Title: Kinesin heavy chain isoform 5A (KIF5A) in Homo sapiens

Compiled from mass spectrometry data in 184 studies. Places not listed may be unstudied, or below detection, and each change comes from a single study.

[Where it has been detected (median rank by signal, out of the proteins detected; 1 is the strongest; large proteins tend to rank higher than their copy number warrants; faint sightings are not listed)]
iPSC-derived dopaminergic neurons | #370 of 8800 (1 study)
MAST109 cells | #600 of 8700 (1 study)
Flp-In T-REx 293 cells | #620 of 8300 (1 study)
Mast97 cells | #660 of 8700 (1 study)
KCNR cells | #690 of 8700 (1 study)
chorionic villi | #300 of 1500 (1 study)
aortic smooth muscle cells | #700 of 5300 (1 study)
testis | #430 of 2000 (1 study)
fibroblasts (Homo sapiens with human cytomegalovirus) | #920 of 6600 (1 study)
HFFF-TERT fibroblasts (Homo sapiens with Human betaherpesvirus 5) | #950 of 7000 (2 studies, 930 to 970)
parietal cortex | #720 of 3700 (1 study)
fibroblasts (Homo sapiens with Murine respirovirus) | #1000 of 7300 (1 study)
medulla oblongata | #660 of 2900 (1 study)
BE(2)-C cells | #1100 of 7400 (1 study)
temporal lobe | #760 of 3800 (1 study)
HFFF-TERT fibroblasts (Homo sapiens with human cytomegalovirus) | #960 of 5800 (1 study)
prefrontal cortex | #1200 of 8500 (1 study)
occipital cortex | #820 of 3800 (1 study)
HFFF-TERT fibroblasts (Homo sapiens with Vaccinia virus) | #1100 of 6900 (2 studies, 980 to 1300)
iPSC-derived neural cells | #1300 of 8300 (1 study)
urothelial cells | #1200 of 7500 (1 study)
HFFF-TERT fibroblasts | #1200 of 6900 (2 studies, 1000 to 1300)
urothelial cells (Homo sapiens with BK polyomavirus) | #1300 of 7500 (1 study)
SEM cells | #1400 of 8100 (1 study)
endometrium | #1000 of 4000 (1 study)
CHLA-266 cells | #890 of 2700 (1 study)
frontal cortex | #1200 of 5300 (2 studies, 820 to 1700)
prostate | #710 of 1600 (2 studies, 400 to 1000)
anus | #900 of 2600 (1 study)
induced neurons | #1600 of 7600 (3 studies, 240 to 3100)
MO3.13 cells | #770 of 1700 (1 study)
K029A cells | #1500 of 6600 (1 study)
SiHa cells | #730 of 1400 (1 study)
C-33 A cells | #710 of 1400 (1 study)
iPSC-derived cortical neurons | #1300 of 4600 (1 study)
iPSC-derived neuronal cells | #1700 of 7600 (1 study)
melanoma | #1700 of 7300 (1 study)
iPSC-derived astrocytes (Homo sapiens with JC polyomavirus) | #1700 of 7600 (1 study)
spleen | #1100 of 3200 (1 study)
seminal vesicle | #860 of 1800 (1 study)
appendix | #910 of 2000 (1 study)
fibroblasts | #1800 of 7000 (2 studies, 1100 to 2400)
786-O cells | #860 of 1600 (1 study)
embryonic stem cells | #2100 of 9300 (2 studies, 1100 to 3000)
white matter | #1300 of 3600 (3 studies, 120 to 2200)
renal proximal tubular epithelial cells | #1900 of 7500 (1 study)
renal proximal tubular epithelial cells (Homo sapiens with BK polyomavirus) | #1900 of 7500 (1 study)
placenta | #1100 of 2500 (1 study)
THP-1 macrophages (Homo sapiens with Vaccinia virus) | #2000 of 7200 (1 study)
Caki-1 cells | #1100 of 2200 (1 study)
OCI cells | #1300 of 2600 (1 study)
substantia nigra | #1800 of 5200 (1 study)
urinary bladder | #1700 of 4600 (1 study)
heart | #1400 of 3100 (2 studies, 1200 to 1600)
iPSC-derived neural stem cells | #1000 of 1500 (1 study)
cerebellum | #1700 of 3800 (2 studies, 700 to 2600)
tonsil | #1300 of 2200 (1 study)
SH-SY5Y cells | #2400 of 7500 (8 studies, middle half 870 to 3700)
decidua | #1200 of 1900 (1 study)
brain | #1900 of 4500 (4 studies, 100 to 3400)
BT-549 cells | #2500 of 7200 (2 studies, 1500 to 3400)
iPSC-derived neurons | #2400 of 6800 (4 studies, 2100 to 3500)
hESC-derived organoids | #2600 of 7200 (1 study)
CA1 region of hippocampus | #2200 of 5300 (1 study)
thyroid | #1400 of 2200 (1 study)
blastocyst | #2400 of 5800 (1 study)
trigeminal ganglion | #1500 of 2300 (1 study)
MCF7-TR cells | #1800 of 3100 (1 study)
hippocampal graft (Homo sapiens with Mus musculus) | #2800 of 7600 (1 study)
pluripotent stem cell-derived neurons | #2100 of 4100 (1 study)
medulloblastoma | #2900 of 7700 (2 studies, 2100 to 3700)
SW620 cells | #2700 of 6800 (1 study)
T47D cells | #2800 of 6900 (1 study)
cortical organoids | #2300 of 4900 (3 studies, 1300 to 2600)
exocrine pancreas parenchyma | #2600 of 5900 (1 study)
KM12SM cells | #2800 of 6700 (1 study)
adrenal gland | #2600 of 5600 (2 studies, 1300 to 3800)
hippocampus | #2400 of 4700 (2 studies, 2300 to 2500)
cerebral organoids | #2800 of 6100 (7 studies, 340 to 3900)
H1299 cells | #3100 of 7500 (2 studies, 820 to 5400)
Calu-3 cells | #3100 of 7400 (2 studies, 2100 to 4200)
iPSC-derived midbrain dopaminergic neurons | #3000 of 6800 (2 studies, 1600 to 4300)
pancreatic stroma | #2600 of 5300 (1 study)
embryoid bodies | #3100 of 7200 (1 study)
differentiated neurons | #2100 of 3200 (1 study)
premotor cortex | #2200 of 3700 (1 study)
JeKo-1 cells | #2700 of 5500 (1 study)
A375 cells | #3500 of 9000 (1 study)
cancer-associated fibroblasts | #3000 of 6400 (1 study)
HEK293T cells | #3200 of 7600 (7 studies, 1100 to 5400)
cerebral cortex | #2800 of 5500 (4 studies, 2300 to 3300)
NB1 cells | #3200 of 6700 (1 study)
Jurkat cells | #3600 of 8100 (2 studies, 1900 to 5200)
entorhinal cortex | #2800 of 4800 (1 study)
colon | #2700 of 4600 (2 studies, 880 to 4600)
brainstem | #2600 of 4000 (1 study)
K562 cells | #3500 of 7400 (12 studies, middle half 2500 to 4100)
D283 Med cells | #4000 of 9600 (1 study)
medulloblastoma tumor | #3800 of 8300 (1 study)
Huh7 cells (Homo sapiens with SARS coronavirus) | #3400 of 6500 (1 study)
differentiated neural progenitor cells | #3300 of 5900 (1 study)
neurons | #3300 of 5800 (1 study)
HEK293 cells | #3700 of 7100 (9 studies, middle half 2900 to 4300)
double-positive cells | #3300 of 5800 (1 study)
lung | #3600 of 6600 (2 studies, 1500 to 5700)
KM12C cells | #3800 of 6800 (1 study)
temporal cortex | #3300 of 4800 (2 studies, 2800 to 3700)
NALM-6 cells | #4400 of 8100 (1 study)
induced pluripotent stem cells | #4300 of 8000 (6 studies, 2000 to 5500)
Huh7 cells (Homo sapiens with Severe acute respiratory syndrome coronavirus 2) | #4200 of 7600 (1 study)
liver metastasis | #4100 of 7000 (1 study)
fibroblasts (Homo sapiens with Human betaherpesvirus 5) | #4100 of 6900 (1 study)
Caco-2 cells | #4200 of 7100 (2 studies, 3900 to 4400)
HCT116 cells | #4600 of 8300 (3 studies, 4300 to 4700)
telencephalic organoids | #3900 of 5900 (1 study)
Caco-2 cells (Homo sapiens with Severe acute respiratory syndrome coronavirus 2) | #4300 of 7400 (1 study)
Huh7 cells | #4300 of 7200 (2 studies, 4300 to 4400)
Calu-3 cells (Homo sapiens with Severe acute respiratory syndrome coronavirus 2) | #4400 of 7400 (3 studies, 2100 to 4400)
pluripotent stem cells | #3900 of 5600 (1 study)
dermal microvascular endothelial cells | #4200 of 6500 (1 study)
foreskin fibroblasts | #4400 of 7200 (1 study)
germinal vesicle oocytes | #4000 of 6000 (1 study)
Huh7 cells (Homo sapiens with MERS coronavirus) | #4300 of 6900 (1 study)
TT cells | #4700 of 8100 (1 study)
U2OS cells | #4900 of 8700 (1 study)
midbrain organoids | #4300 of 6300 (1 study)
DAOY cells | #4700 of 7000 (1 study)
pancreatic neuroendocrine neoplasm | #4800 of 7000 (1 study)
NCI-H929 cells | #5500 of 8500 (1 study)
293T cells (Homo sapiens with Severe acute respiratory syndrome coronavirus 2) | #5200 of 7600 (1 study)
293T cells | #5300 of 7600 (1 study)
KYSE-270 cells | #5600 of 8300 (1 study)
SK-MEL-147 cells | #5600 of 8000 (1 study)
JJN-3 cells | #5800 of 8400 (1 study)

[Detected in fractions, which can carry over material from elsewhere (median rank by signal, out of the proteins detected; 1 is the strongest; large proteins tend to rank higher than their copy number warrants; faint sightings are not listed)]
middle frontal gyrus, membranes | #310 of 1700 (1 study)
urine, extracellular vesicles | #420 of 1700 (1 study)
brain white matter, myelin | #700 of 4600 (1 study)
THP-1 cells, culture medium | #460 of 2000 (1 study)
fibroblasts, cytosol | #1000 of 6100 (1 study)
fibroblasts, cytosol (Homo sapiens with Murine respirovirus) | #1000 of 5900 (1 study)
spinal cord, synaptoneurosomes | #1200 of 5500 (1 study)
HBEC34-KT cells, culture medium | #1100 of 5000 (1 study)
U2OS cells, chromatin | #900 of 3100 (1 study)
HEK293T cells, microsomes | #1900 of 6400 (1 study)
angular gyrus, sarkosyl-insoluble fraction | #2100 of 7500 (1 study)

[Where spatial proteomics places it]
cytosol | iNeurons
ribosome and other large protein complexes | A549 cells
ribosome and protein complexes | A549 cells

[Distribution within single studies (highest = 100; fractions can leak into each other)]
autonomic ganglia cancer cell lines 100, thyroid cancer cells 63, bone cancer cell lines 60, soft tissue cancer cell lines 59, down to upper aerodigestive tract cancer cell lines 38
MDA-MB-157 cells 100, HCC1143 cells 83, SUM149PT cells 56, HCC38 cells 54, down to MCF7 cells 30
induced pluripotent stem cells 100, embryoid bodies 62, foreskin fibroblasts 35
induced pluripotent stem cells 100, HT-29 cells 45, RKO cells 19
A3 cells 100, PEER cells 93, MOLT-14 cells 67, BE-13 cells 59, down to COG-LL-394h cells 15
CAL-33 cells 100, SK-N-AS cells 74, HEK293T cells 70, Jurkat cells 37
K562 cells 100, SK-MEL-147 cells 29, LPS141 cells 17
NCI-H1437 cells culture medium 100, NCI-H1975 cells culture medium 5, NCI-H23 cells culture medium 3
fractions of HEK293T cells: whole 100, microsomes 74, SEC61b-positive ER membrane vesicles 57

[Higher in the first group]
human BT474 breast cancer cells | 20 µM E2 vs untreated | 18× (n=4)
human cerebral organoids derived from stem cells | day 70 vs day 0 of differentiation | 1.4× (n=4)
human cerebral organoids derived from stem cells | day 120 vs day 0 of differentiation | 1.6× (n=4)
10-week cortical organoids differentiated from human induced pluripotent stem cells vs human induced pluripotent stem cells (UCLiOO017-A-1 line) | cortical organoids (IDMA medium) vs undifferentiated iPSCs | 2.7× (n=3)
human neural stem cells differentiated in culture for 14 days vs human neural stem cells in culture | 14 days of differentiation (PBS) vs undifferentiated | 1.6× (n=3)
human neocortex-derived neuroepithelial stem cell cultures | 30 days of differentiation vs undifferentiated stem cells | 1.6× (n=3)
human neocortex-derived neuroepithelial stem cell cultures | 120 days of differentiation vs undifferentiated stem cells | 2.1× (n=2)
human HEK293T cells | NDUFB3 knockout vs wild type | 2.4× (n=3)
human hiPSC-derived Ngn2-induced neurons vs human hiPSCs | Ngn2-induced neurons (18 days) vs hiPSCs | 5.4× (n=2)
H9 human embryonic stem cells differentiating into induced neurons by NGN2 induction | day 6 vs day 0 of neuronal differentiation | 1.3× (n=2)
H9 human embryonic stem cells differentiating into induced neurons by NGN2 induction | day 8 vs day 0 of neuronal differentiation | 2.3× (n=2)
H9 human embryonic stem cells differentiating into induced neurons by NGN2 induction | day 10 vs day 0 of neuronal differentiation | 2.7× (n=2)
H9 human embryonic stem cells differentiating into induced neurons by NGN2 induction | day 12 vs day 0 of neuronal differentiation | 3× (n=2)
human iPSC-derived NGN2-induced glial-free excitatory neurons (igNeurons) differentiated from iPSCs | 9 days of differentiation vs undifferentiated iPSCs | 9.5× (n=3)
human iPSC-derived NGN2-induced glial-free excitatory neurons (igNeurons) differentiated from iPSCs | day 15 vs day 9 of differentiation | 1.5× (n=3)
human iPSC-derived NGN2-induced glial-free excitatory neurons (igNeurons) differentiated from iPSCs | day 40 neurons vs undifferentiated iPSCs | 17× (n=3)
human iPSC-derived cells carrying doxycycline-inducible NGN2, cultured feeder-free | day 7 of neuronal induction vs undifferentiated iPSCs | 5.3× (n=3)
human iPSC-derived cells carrying doxycycline-inducible NGN2, cultured feeder-free | day 14 of neuronal induction vs undifferentiated iPSCs | 6.2× (n=3)
human induced pluripotent stem cells 201B7 vs human dermal fibroblasts HDF1388 in culture | iPSC 201B7 vs parental dermal fibroblasts | quantified only in iPSC (n=3)
human KOLF2.1J iPSCs differentiated into neurons in culture | day 7 of neuronal differentiation vs undifferentiated iPSCs | 1.8× (n=5)
human KOLF2.1J iPSCs differentiated into neurons in culture | day 10 of neuronal differentiation vs undifferentiated iPSCs | 2.3× (n=5)
human KOLF2.1J iPSCs differentiated into neurons in culture | day 14 of neuronal differentiation vs undifferentiated iPSCs | 2.7× (n=5)
human KOLF2.1J iPSCs differentiated into neurons in culture | day 21 of neuronal differentiation vs undifferentiated iPSCs | 3.5× (n=5)
human KOLF2.1J iPSCs differentiated into neurons in culture | day 28 of neuronal differentiation vs undifferentiated iPSCs | 3.8× (n=5)
human NGN3-inducible iPSC-derived neurons (NGN3m line) differentiated in culture | day 5 vs day 0 of doxycycline-induced NGN3 differentiation | 7.5× (n=3)
human NGN3-inducible iPSC-derived neurons (NGN3m line) differentiated in culture | day 5 vs day 3 of doxycycline-induced NGN3 differentiation | 19× (n=3)
human LUHMES cells differentiated towards neurons in culture | day 15 of differentiation vs day 0, wild type | quantified only in WT day 15 (n=3)
early-stage non-small cell lung cancer tumours | large cell neuroendocrine carcinoma vs adenocarcinoma | 2× (n=10)
human MCF7 breast cancer cells | long-term estrogen deprivation vs parental regular medium | 5.4× (n=3)
WHO grade I meningioma tumour tissue from patients | formalin-fixed paraffin-embedded vs fresh frozen preservation | 1.6× (n=8)
human NB1 neuroblastoma cells | ALKAL2 with lorlatinib vs ALKAL2 alone, 24 h | 1.3× (n=2)
human OCI-Ly18 diffuse large B cell lymphoma cells | EZH2 inhibitor vs DMSO | 11× (n=4)
human OCI-Ly18 diffuse large B cell lymphoma cells | DOT1L inhibitor plus EZH2 inhibitor vs DMSO | 2.3× (n=4)
human ReNcell neural stem cells differentiated into neurons | day 3 vs day 0 of neuronal induction, 2D culture | 2.5× (n=2)
human ReNcell neural stem cells differentiated into neurons | day 8 vs day 0 of neuronal induction, 2D culture | 2.8× (n=2)
human ReNcell neural stem cells differentiated into neurons | day 18 vs day 0 of neuronal induction, 2D culture | 2.9× (n=2)
human ReNcell neural stem cells differentiated into neurons | day 8 vs day 0 of neuronal induction, 3D culture | 1.6× (n=2)
human ReNcell neural stem cells differentiated into neurons | day 18 vs day 0 of neuronal induction, 3D culture | 1.6× (n=2)
intact dorsal forebrain-enriched telencephalic organoids grown from human H9 embryonic stem cells | day 60 vs day 40 | 1.3× (n=3)

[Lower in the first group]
adrenal gland tissue from children | adrenocortical tumour vs normal adrenal tissue | 2× (n=32)
brain organoids derived from human induced pluripotent stem cells | prototypic OROV BeAn infection vs mock | 2.1× (n=3)
brain organoids derived from human induced pluripotent stem cells | novel reassortant OROV infection vs mock | 1.7× (n=3)
embryoid bodies differentiated from human hi12 iPSCs vs human hi12 induced pluripotent stem cells | embryoid bodies vs iPSCs | 1.6× (n=3)
embryoid bodies differentiated from human H9 embryonic stem cells vs human H9 embryonic stem cells | embryoid body differentiation vs undifferentiated stem cells | 1.7× (n=3)
embryoid bodies differentiated from human HS980 embryonic stem cells vs human HS980 embryonic stem cells | embryoid body differentiation vs undifferentiated stem cells | 1.3× (n=3)
human HEK293T cells | cysteine-free medium vs complete medium (24 h) | 1.6× (n=4)
human HEK293T cells | MG132 vs DMSO in complete medium | 2.3× (n=4)
human HEK293T cells | MLN4924 vs DMSO in complete medium | 1.6× (n=4)
human HEK293T cells | MLN4924 vs DMSO in cysteine-free medium | 1.6× (n=4)
induced hepatocytes differentiated from human iPSCs in culture vs human induced pluripotent stem cells | induced hepatocytes vs iPSCs, both control | quantified only in iPSC control (n=5)
human NGN3-inducible iPSC-derived neurons (NGN3m line) differentiated in culture | day 3 vs day 0 of doxycycline-induced NGN3 differentiation | 2.6× (n=3)
human iPSC-derived (KOLF2.1J) neurons differentiated for 21 days | H1N1 (MOI 5, 48 h) vs mock infection | 1.9× (n=3)
human iPSC-derived (KOLF2.1J) neurons differentiated for 21 days | H1N1 (MOI 5, 5 days) vs mock infection | 1.7× (n=3)
human iPSC-derived (KOLF2.1J) neurons differentiated for 21 days | HSV-1 (MOI 0.1, 5 days) vs mock infection | 1.7× (n=3)
human iPSC-derived (KOLF2.1J) neurons differentiated for 21 days | HSV-1 (MOI 1, 5 days) vs mock infection | 1.7× (n=3)
human iPSC-derived (KOLF2.1J) neurons differentiated for 21 days | HSV-1 (MOI 5, 5 days) vs mock infection | 1.8× (n=3)
human Ff-I01 iPSCs differentiated into hepatocyte-like cells in 2D culture | day 7 of differentiation vs day 0 iPSCs | 3.1× (n=3)
human Ff-I01 iPSCs differentiated into hepatocyte-like cells in 2D culture | day 9 of differentiation vs day 0 iPSCs | 5.2× (n=3)
human Ff-I01 iPSCs differentiated into hepatocyte-like cells in 2D culture | day 11 of differentiation vs day 0 iPSCs | 12× (n=3)
human Ff-I01 iPSCs differentiated into hepatocyte-like cells in 2D culture | day 13 of differentiation vs day 0 iPSCs | 13× (n=3); this study has 2 more such comparisons
hSYN1::dTomato-positive cells FACS-sorted from telencephalic organoids grown from human H9 dual reporter stem cells | day 120 vs day 40 in hSYN1::dTomato+ neurons | 1.3× (n=3)
human PaTu-8902 pancreatic cancer cells | 5 uM brequinar (24 h) vs DMSO | 1.4× (n=3)
human pluripotent stem cells differentiating into cerebral organoids | 4 days vs 0 min of differentiation | 1.6× (n=4)
post-mortem middle temporal lobe grey matter from human donors | early-onset Alzheimer's disease vs age-matched cognitively unimpaired younger controls | 1.5× (n=11)
culture supernatant of human THP-1 cells | TNF plus cycloheximide (24 h) vs before treatment | 2× (n=4)

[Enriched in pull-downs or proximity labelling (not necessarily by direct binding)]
anti-FLAG pull-downs from human 293FT cells | FLAG-SPSB1 pull-down vs empty vector pull-down | quantified only in SPSB1 bait (n=4)
APEX2 proximity-labelling streptavidin pull-downs from human HEK293 Flp-In T-REx cells | APEX2-ULK1 vs APEX2 alone, both with non-targeting siRNA | 5.8× (n=3)
APEX2 proximity-labelling streptavidin pull-downs from human HEK293 Flp-In T-REx cells | APEX2-ULK1 vs APEX2 alone, both with FIP200 siRNA | 2.8× (n=3)
StcE E447D mucin pull-downs from human K562 leukemia cell lysate vs human K562 leukemia cell lysate | StcE E447D pull-down vs unenriched lysate | 9.1× (n=3)
APEX2 proximity-labelling streptavidin pull-downs from human U2OS Flp-In T-REx cells expressing mitochondria-anchored FRB-FIS1 | APEX2-ULK1 wild type vs APEX2 alone, both tethered to mitochondria | 5.7× (n=3)
APEX2 proximity-labelling streptavidin pull-downs from human U2OS Flp-In T-REx cells expressing mitochondria-anchored FRB-FIS1 | APEX2-ULK1-K46I vs APEX2 alone, both tethered to mitochondria | 3.6× (n=3)

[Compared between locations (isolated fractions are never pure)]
Homo sapiens | fibroblasts vs iPSCs | 2.9× lower (n=3)
Homo sapiens | foreskin fibroblasts vs H9 embryonic stem cells | 1.7× lower (n=3)
human HEK293T cells expressing cleavable epitope-tagged REEP5 | microsomes vs cell lysate | 1.5× lower (n=3)
human HEK293T cells expressing cleavable epitope-tagged SEC61b | microsomes vs cell lysate | 1.4× lower (n=3)
Homo sapiens | HT-29 cells vs iPSCs | 2.1× lower (n=3)
Homo sapiens | hSYN1::dTomato+ neurons vs SOX2::EGFP+ progenitors at day 60 | 1.5× higher (n=3)
Homo sapiens | RKO cells vs iPSCs | 5.2× lower (n=3)

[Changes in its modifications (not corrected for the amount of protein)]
S931 phosphorylation (Q12840): human cardiac myocytes (HCM) in culture | 10% serum (10 min) vs untreated | 2.4× higher (n=4)